Title: Escherichia coli DNA-binding transcriptional dual regulator NagC (nagC)

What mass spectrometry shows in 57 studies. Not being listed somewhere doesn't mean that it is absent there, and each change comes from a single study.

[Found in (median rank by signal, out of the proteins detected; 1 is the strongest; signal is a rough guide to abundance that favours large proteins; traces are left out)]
cultured cells (Escherichia coli with Escherichia virus T7) [#850 of 2700 (1 study)]
biofilm [#830 of 2100 (2 studies, 820 to 840)]
cultured cells [#850 of 1900 (46 studies, middle half 760 to 990)]
cultured cells (Escherichia coli with Piromyces finnis) [#810 of 1600 (1 study)]
adhered cells [#690 of 1000 (1 study)]
cultured cells (Escherichia coli with Escherichia phage hildybeyeler) [#1200 of 2400 (1 study)]

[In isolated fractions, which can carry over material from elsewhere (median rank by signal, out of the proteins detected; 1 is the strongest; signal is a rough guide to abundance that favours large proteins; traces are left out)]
cultured cells, membrane vesicles [#310 of 1500 (1 study)]
cultured cells, insoluble fraction [#260 of 1100 (1 study)]
cultured cells, membrane vesicles, gradient fraction 10 [#280 of 1100 (1 study)]
cultured cells, membrane vesicles, gradient fraction 8 [#380 of 2000 (1 study)]
cultured cells, membrane vesicles, gradient fraction 11 [#440 of 1900 (1 study)]
cultured cells, membrane vesicles, gradient fraction 7 [#490 of 2000 (1 study)]
cultured cells, membranes [#570 of 2000 (1 study)]

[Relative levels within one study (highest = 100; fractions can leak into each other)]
fractions of cultured cells: membrane vesicles 100, membrane vesicles, gradient fraction 8 98, membrane vesicles, gradient fraction 10 81, membrane vesicles, gradient fraction 11 77, down to membrane vesicles, gradient fraction 5 52

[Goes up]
early stationary phase vs exponential phase [OOPS interphase (protein-RNA adducts) from UV-cross-linked Escherichia coli K-12 DH5α cells grown in M9LB medium]: 1.4x (n=3)
sdsR deletion vs wild type [Escherichia coli K-12 MG1655 cells grown in Gutnick minimal medium and nitrogen-starved for 24 h]: 1.4x (n=3)
5x rnpA49 amplification vs rnpA49 parent, both at 40 C [Escherichia coli K-12 MG1655 cultures]: 1.6x (n=2)
glucose plus casamino acids vs glucose only, strain LY177 [Escherichia coli cells grown in M9 minimal medium]: 1.8x (n=3)
EPEC-1 TirAA infection (2 h) vs uninfected [human SNU-C5 colorectal cancer cells]: 7.3x (n=2)

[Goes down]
editing-deficient IleRS vs wild-type IleRS, both with clpB deletion and norvaline added [Escherichia coli K-12 cells]: 1.6x (n=4)
periplasmic hGH production (Hbp signal peptide) vs empty vector [Escherichia coli W3110 Δrha cells carrying a rhamnose-inducible expression vector, grown in LB]: 2x (n=3)
periplasmic hGH production (OmpA signal peptide) vs empty vector [Escherichia coli W3110 Δrha cells carrying a rhamnose-inducible expression vector, grown in LB]: 2.3x (n=3)
rpoB H526Y mutant vs wild type [Escherichia coli MG1655 cultures grown to mid-log phase]: 1.7x (n=3)
evolved K4Me2 vs K4e parental strain, during mevalonate production [engineered formatotrophic Escherichia coli K4 strains carrying the mevalonate pathway plasmid]: 6.5x (n=4)

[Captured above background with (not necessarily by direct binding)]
Resc4 pull-down vs column without bait [soluble lysate of Escherichia coli on Ni-NTA columns]: 26x (n=2)